Title: Mus musculus Litaf – Lipopolysaccharide-induced tumor necrosis factor-alpha factor homolog [Q9JLJ0]

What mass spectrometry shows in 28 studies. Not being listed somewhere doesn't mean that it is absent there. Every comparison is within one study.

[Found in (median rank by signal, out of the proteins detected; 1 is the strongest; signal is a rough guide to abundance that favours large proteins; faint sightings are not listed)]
- cultured microglia | rank 440 of 7000 (1 study)
- blood myeloid cells | rank 810 of 6000 (1 study)
- bone marrow-derived macrophages | rank 1200 of 6300 (3 studies, 990 to 3300)
- gonadal white adipocytes | rank 1600 of 7600 (1 study)
- immortalized bone marrow-derived macrophages | rank 2100 of 6300 (1 study)
- BV-2 cells | rank 2500 of 7100 (2 studies, 720 to 4300)
- lung | rank 3100 of 8200 (4 studies, 1400 to 5800)
- J774A.1 cells | rank 2900 of 5900 (1 study)
- liver | rank 3400 of 6500 (6 studies, 2500 to 4600)
- hepatocytes | rank 3800 of 7700 (2 studies, 2800 to 4700)
- sciatic nerve | rank 3600 of 6800 (2 studies, 2900 to 4300)
- spleen | rank 4300 of 8200 (2 studies, 3500 to 5100)
- microglia | rank 4800 of 8300 (2 studies, 4500 to 5200)
- dorsal root ganglion | rank 5400 of 8700 (2 studies, 4800 to 5900)

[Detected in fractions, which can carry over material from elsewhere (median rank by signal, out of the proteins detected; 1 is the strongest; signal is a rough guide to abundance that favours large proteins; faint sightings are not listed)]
- bone marrow, membranes | rank 1500 of 8500 (1 study)

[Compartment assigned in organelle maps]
- plasma membrane | E14TG2a cells

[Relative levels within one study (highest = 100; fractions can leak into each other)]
- cultured microglia 100, microglia 2, BV-2 cells 2
- sciatic nerve 100, dorsal spinal cord 96, dorsal root ganglion 42

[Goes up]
- activated vs naive [primary B cells from mouse lymph nodes]: quantified only in Activated control (n=3)
- LPS and IL-4 (24 h) vs naive [CD19+ B cells sorted from lymph nodes of adult C57BL/6 mice]: quantified only in LPS + IL-4 (n=3)
- anti-CD40 (40 h) vs naive [B cells purified from lymph nodes of adult C57BL/6 mice]: quantified only in CD40 (n=3)
- anti-CD40 + IL-4 (40 h) vs naive [B cells purified from lymph nodes of adult C57BL/6 mice]: quantified only in CD40 + IL-4 (n=3)
- anti-IgM (40 h) vs naive [B cells purified from lymph nodes of adult C57BL/6 mice]: quantified only in IgM (n=3)
- anti-IgM + anti-CD40 (40 h) vs naive [B cells purified from lymph nodes of adult C57BL/6 mice]: quantified only in IgM + CD40 (n=3); this study has 2 more such comparisons
- Compound 27 Elovl1 inhibitor (7 days) vs vehicle [membrane fraction of bone marrow cells from INR leukemic mice co-cultured with bone marrow endothelial cells]: 1.7x (n=3)
- 4 weeks vs 1 week of age [brain of C57BL/6J mice]: 2.9x (n=9)
- CD3/CD28 stimulation for 48 h vs not stimulated, Foxk1 knockout [CD8+ T cells from wild-type mice]: quantified only in KO 48 h (n=4)
- liver-specific Uox knockout vs control [kidney of mice with hepatocyte-specific Uox deletion and control mice]: 1.5x (n=6)
- C26 tumour-bearing cachexia vs PBS control, both vehicle-treated [liver of adult male CD2F1 mice]: 2.8x (n=4)
- 4 weeks vs 1 week of age [spleen of C57BL/6J mice]: 1.5x (n=10)

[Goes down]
- Foxn1 overexpression vs GFP control, both in normoxia [cultured mouse keratinocytes co-cultured with dermal fibroblasts]: 2.2x
- Foxn1 overexpression vs GFP control, both in hypoxia [cultured mouse keratinocytes co-cultured with dermal fibroblasts]: 1.9x

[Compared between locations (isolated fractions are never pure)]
- dorsal spinal cord vs dorsal root ganglia [Mus musculus]: 2.3x higher (n=6)

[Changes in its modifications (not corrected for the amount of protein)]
- Y158 phosphotyrosine (Q9JLJ0): Fgfr2 lacking exon 18 vs full-length Fgfr2 [mouse NMuMG mammary epithelial cells stably expressing the indicated construct]: 2.2x higher (n=3)